**Dnajc13 – DnaJ heat shock protein family (Hsp40) member C13 in Rattus norvegicus**

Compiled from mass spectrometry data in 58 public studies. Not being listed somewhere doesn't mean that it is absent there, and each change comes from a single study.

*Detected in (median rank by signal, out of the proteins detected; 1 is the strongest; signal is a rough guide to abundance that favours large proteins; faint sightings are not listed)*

biotube graft: no. 160 of 1600 (1 study)
neurointermediate lobe of pituitary: no. 610 of 7400 (2 studies, 540 to 670)
Sertoli cells: no. 480 of 4400 (1 study)
spermatocytes: no. 520 of 4300 (1 study)
spermatids: no. 540 of 4200 (1 study)
NR8383 cells: no. 720 of 6000 (1 study)
kidney tubules: no. 1100 of 5900 (1 study)
primitive heart tube: no. 1300 of 7100 (1 study)
kidney: no. 1200 of 6200 (4 studies, 1000 to 1600)
cardiomyocytes: no. 1000 of 4200 (2 studies, 800 to 1200)
heart primordium: no. 1300 of 7200 (1 study)
cardiomyocyte-neuron co-culture: no. 850 of 2500 (1 study)
frontal cortex: no. 1300 of 5800 (2 studies, 640 to 2000)
skin: no. 500 of 780 (1 study)
glomerulus: no. 1700 of 6200 (1 study)
astrocytes: no. 1300 of 3700 (1 study)
cardiac fibroblasts: no. 1200 of 2800 (1 study)
blood: no. 840 of 1400 (1 study)
R28 cells: no. 1500 of 4200 (1 study)
left atrium: no. 1700 of 5600 (1 study)
cultured neuronal cells: no. 1800 of 6300 (1 study)
INS-1 cells: no. 1600 of 5000 (1 study)
right atrium: no. 1800 of 5700 (1 study)
left ventricle: no. 1800 of 5400 (1 study)
cortical neurons: no. 1700 of 4700 (1 study)
thymus: no. 1600 of 3800 (1 study)
spinal cord: no. 2100 of 6700 (2 studies, 1600 to 2600)
right ventricle: no. 1900 of 5300 (1 study)
nucleus accumbens: no. 2100 of 5900 (2 studies, 1700 to 2500)
atrial cardiomyocytes: no. 1900 of 4400 (1 study)
oligodendrocyte precursor cells: no. 1700 of 3400 (1 study)
prostate: no. 1900 of 3900 (1 study)
cerebral cortex: no. 2000 of 3900 (1 study)
hippocampus: no. 2400 of 5600 (5 studies, 1800 to 3300)
RCS cells: no. 1800 of 3400 (1 study)
bone marrow mesenchymal stromal cells: no. 2700 of 7300 (1 study)
lung: no. 2800 of 7600 (2 studies, 2700 to 2900)
heart: no. 2600 of 6400 (3 studies, 1000 to 3700)
ovary: no. 1600 of 2300 (1 study)
liver: no. 2200 of 4100 (5 studies, 840 to 3500)
testis: no. 2300 of 4400 (2 studies, 2000 to 2600)
INS-1E cells: no. 3600 of 10000 (1 study)
heart left ventricle: no. 2300 of 3400 (3 studies, 1400 to 2700)
medial amygdala: no. 2800 of 4500 (1 study)
trigeminal ganglion: no. 2900 of 4800 (1 study)
PC12 cells: no. 2600 of 3900 (1 study)

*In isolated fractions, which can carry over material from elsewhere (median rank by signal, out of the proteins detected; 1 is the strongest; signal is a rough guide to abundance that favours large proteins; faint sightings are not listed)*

frontal cortex, synaptosomes: no. 490 of 6700 (1 study)
brain, synaptic vesicles: no. 320 of 2300 (2 studies)
L6 myoblasts, membranes: no. 1000 of 6200 (1 study)
liver, microsomes: no. 1100 of 5400 (1 study)
INS-1E cells, membranes: no. 1800 of 9300 (1 study)
INS-1E cells, nucleus: no. 2100 of 9300 (1 study)

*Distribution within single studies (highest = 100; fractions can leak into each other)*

kidney 100, testis 47, lung 37, skeletal muscle 13
fractions of INS-1E cells: nucleus 100, membranes 93, whole 38, cytoplasm 9

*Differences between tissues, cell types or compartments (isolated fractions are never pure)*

Rattus norvegicus brain; synaptic vesicle fraction vs synaptosome fraction: 26× higher (n=3)
Rattus norvegicus INS-1E cells; cytoplasm vs total lysate: 5.1× lower (n=3)
Rattus norvegicus INS-1E cells; membrane fraction vs total lysate: 2× higher (n=3)
Rattus norvegicus INS-1E cells; nucleus vs total lysate: 2.4× higher (n=3)
Rattus norvegicus; kidney vs liver: quantified only in kidney (n=3)
Rattus norvegicus; tubules vs glomeruli, after ex vivo perifusion: 2.2× higher (n=3)
Rattus norvegicus; lung vs kidney: 2.9× lower (n=4)
Rattus norvegicus; leg muscle vs kidney: 6.4× lower (n=4)
Rattus norvegicus; testis vs kidney: 2× lower (n=4)